Pseudomonas putida PP_4066 (Enoyl-CoA hydratase, putative)

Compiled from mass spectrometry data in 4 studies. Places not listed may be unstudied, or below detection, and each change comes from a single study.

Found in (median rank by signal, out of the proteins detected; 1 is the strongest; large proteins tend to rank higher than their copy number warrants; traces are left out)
• cultured cells: rank 1300 of 1900 (4 studies, 1100 to 1300)

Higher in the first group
• acetate vs glucose as carbon source, in Pseudomonas putida KT2440 wild-type strain cultures: 2.1× (n=3)
• 0.5 g/L isoprenol vs glucose, in Pseudomonas putida KT2440 wild-type cells carrying plasmid pTE518: 3.6× (n=2)
• 1 g/L isoprenol vs glucose, in Pseudomonas putida KT2440 wild-type cells carrying plasmid pTE518: 5.5× (n=2)
• 2 g/L isoprenol vs glucose, in Pseudomonas putida KT2440 wild-type cells carrying plasmid pTE518: 6.5× (n=2)
• 1 g/L isoprenol vs no isoprenol, in Pseudomonas putida KT2440 carrying an empty vector: 6.3× (n=4); this study has 4 more such comparisons